== Effect of CTAB dose on negative-mode metabolites in membrane biofilm reactor water ==

Membrane biofilm reactors with oxygen supplied at high pressure and no added ammonium were fed either 160 or 400 mg/L cetyltrimethylammonium bromide (CTAB), a cationic surfactant that is also toxic to bacteria at higher concentrations. Filtered reactor water was analysed by targeted HILIC LC-MS/MS in negative ion mode.

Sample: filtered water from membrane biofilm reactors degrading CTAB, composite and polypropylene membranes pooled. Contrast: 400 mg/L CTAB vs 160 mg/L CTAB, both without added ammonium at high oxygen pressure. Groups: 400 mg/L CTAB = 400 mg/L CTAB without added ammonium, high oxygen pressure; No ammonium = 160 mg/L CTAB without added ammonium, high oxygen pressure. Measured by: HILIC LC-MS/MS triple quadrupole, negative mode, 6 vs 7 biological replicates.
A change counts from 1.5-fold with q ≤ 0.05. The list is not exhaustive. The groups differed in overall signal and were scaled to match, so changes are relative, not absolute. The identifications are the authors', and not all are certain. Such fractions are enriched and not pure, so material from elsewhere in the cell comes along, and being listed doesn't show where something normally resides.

Of 125 compounds compared, none was higher and 1 lower in “400 mg/L CTAB” than in “No ammonium”.

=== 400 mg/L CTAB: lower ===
{"Compound": "Suberic acid", "Fold": "5.5x", "q": "3e-05"}

Suberic acid, an eight-carbon dicarboxylic acid that can form from oxidation of alkyl chains, is lower at the higher CTAB dose. Replicates within each condition are repeat samples from two reactors (composite and polypropylene membrane), not independent reactors.